# Whole-cell proteome of human Jurkat T cells, parental and phosphatase knockout lines pooled (rows 1–243 of 3170)

Jurkat E6.1 is a human T-cell acute lymphoblastic leukemia line widely used to study T cell receptor signalling. TCPTP (PTPN2), PTPN22 and SHP1 (PTPN6) are protein tyrosine phosphatases that dampen this signalling, partly by removing the activating phosphate on the kinase Lck at Y394. Whole-cell lysates were digested and measured label-free, and the parental line and the CRISPR knockouts of each phosphatase are pooled here into one overall picture of what these cells contain.

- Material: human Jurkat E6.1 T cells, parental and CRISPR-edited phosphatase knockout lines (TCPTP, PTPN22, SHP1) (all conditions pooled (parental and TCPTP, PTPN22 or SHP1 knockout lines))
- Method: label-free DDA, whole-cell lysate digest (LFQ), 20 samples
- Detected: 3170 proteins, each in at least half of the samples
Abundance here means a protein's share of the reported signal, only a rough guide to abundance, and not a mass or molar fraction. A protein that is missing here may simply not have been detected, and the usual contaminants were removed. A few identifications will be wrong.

gene_name	share (ppm)
H2BC21/H2BC3/H2BC17/…	28000
ACTB	15000
GAPDH	15000
H2AC20/H2AC18	13000
H4C1	12000
HSP90AB1	10000
EEF1A1/EEF1A1P5	9400
TUBA1B	8100
TUBB	8100
SET/SETSIP	7300
PFN1	7300
H2AZ2/H2AZ1	6900
H2BC13/H2BC14/H2BC15/…	6900
HSPA8	6400
TUBB4B	6200
TMSB4X	6200
HSPD1	5900
C1QBP	5800
ENO1	5300
PPIA	4800
LDHA	4800
PKM	4700
YWHAE	4500
YWHAZ	4400
HSPE1	4400
HNRNPA1	4400
PGK1	4300
PRDX1	4300
LDHB	4100
HNRNPA2B1	4000
CFL1	3900
H1-2	3800
CORO1A	3800
H3C15	3800
NPM1	3700
HSP90AA1	3700
PTBP1	3600
PGAM1	3500
RPLP1	3500
ARHGDIB	3500
H1-5	3400
HNRNPC	3400
YWHAQ	3300
LCP1	3100
GSTP1	3000
HNRNPK	3000
EIF4A1	3000
XRCC5	2900
RAN	2900
ADA	2900
ALDOA	2800
HNRNPU	2800
TMSB10	2800
HMGB1/HMGB1P1	2800
STMN1	2600
CSE1L	2600
YWHAB	2500
RPS27A/UBC	2500
RPLP2	2500
NME2	2500
RPS28	2500
MIF	2500
ATP5F1B	2400
SOD1	2400
EEF2	2300
HNRNPD	2300
NCL	2200
HNRNPL	2200
CCT6A	2200
DDX5	2200
HNRNPH1	2200
VDAC1	2000
RPS7	2000
ATP5F1A	2000
CALR	1900
RPSA	1900
MSN	1900
EEF1B2	1900
PTGES3	1900
HNRNPA3	1900
CALM3/CALM2/CALM1	1900
RBBP4	1900
CCT5	1900
TPM3	1800
PTMA	1800
PARK7	1800
XRCC6	1800
ALYREF	1800
NONO	1700
HNRNPM	1700
TLK2	1700
EIF5A/EIF5AL1	1700
MYH9	1700
RPS5	1600
STIP1	1600
NAP1L1	1600
VCP	1600
CCT8	1600
PDIA3	1600
H3-7	1600
CCT2	1500
GPI	1500
MYL6	1500
EEF1G	1500
RPS17	1500
DDX39B	1500
RPS15	1500
SUMO2	1500
ANP32B	1400
HSP90AB2P	1400
LMNB1	1400
BANF1	1400
RAC2	1400
SLC25A5	1400
PCBP1	1400
TCP1	1400
PCNA	1400
ANP32A	1400
RPS12	1400
ABRACL	1300
RPS19	1300
ARF5	1300
SMC1A	1300
UBA1	1300
TAGLN2	1300
RANBP1	1300
HNRNPF	1300
RPL23A	1300
MDH2	1300
PSMA5	1300
VDAC2	1300
DHX9	1300
CCT3	1300
GDI2	1300
CCT4	1200
SRSF3	1200
NACA	1200
RACK1	1200
RPS3	1200
DNAJA1	1200
RPLP0/RPLP0P6	1200
SFPQ	1200
MYL12B/MYL12A/MYL9	1200
PCBP2	1200
SRP9	1200
RPS3A	1200
SH3BGRL3	1200
H2AX/H2AC1	1200
RPL9	1200
RAB6A	1200
CACYBP	1100
RPS6	1100
SNRPD3	1100
RPL11	1100
RPS25	1100
SRP14	1100
HSPA9	1100
HSPA5	1100
RPS8	1100
VIM	1100
HSP90B1	1100
RPL6	1100
CS	1100
HNRNPAB	1100
SERBP1	1100
FKBP1A	1100
RPS21	1100
ARHGDIA	1100
HNRNPA0	1100
CCT7	1100
SRSF2	1100
RPS27	1100
ANXA6	1000
ARF1/ARF3	1000
RPL23	1000
RBMX	1000
CAPZA1	1000
IDH2	1000
FUS	1000
ERH	1000
BTF3	1000
EEF1D	1000
UTP20	1000
PAICS	990
PGD	990
ACTR3	990
RPL12	990
RPS24	980
PPA1	970
PPP2R1A	970
TUBA1A/TUBA3E	950
CLIC1	940
MTPN	940
RPS4X	930
NUDC	930
RPL22	910
U2AF1	910
RPL27A	910
RPL13	900
RPL21	900
TUFM	890
WDR1	890
CAP1	890
SNRPE	890
RPL24	890
SRSF6	890
RPL13A/RPL13AP3	880
RPL18	880
SNX27	880
PRDX3	870
RPS10/RPS10P5	870
IMPDH2	860
IPO4	860
DUT	850
PDIA6	850
ATP5F1D	840
KHSRP	840
FKBP4	840
HINT1	830
YBX1	830
RPS15A	830
PSMB2	830
HSPH1	830
RPL30	830
TPI1	820
AHSA1	820
PSMA6	820
PPP1CA	820
PPP2CB/PPP2CA	820
ANXA1	810
TKT	810
HSP90AB4P	810
ST13/ST13P5	810
CLTC	810
KPNB1	800
PA2G4	800
RPS20	800
U2AF2	790
EIF4A3	790
RPS2	790
PSME2	790
RPS18	780
FABP5	780

Histones, actin, tubulin, glycolytic enzymes such as GAPDH, ENO1 and PKM, and chaperones like HSP90 and HSPA8 lead the list, as expected for a rapidly dividing cultured line. Leukocyte-restricted proteins such as coronin-1A, plastin-2 (LCP1) and Rho GDP-dissociation inhibitor 2 (ARHGDIB) rank among the most abundant, consistent with the haematopoietic origin of the cells. The alpha-actin entry most likely reflects peptides shared among actin isoforms rather than muscle actin.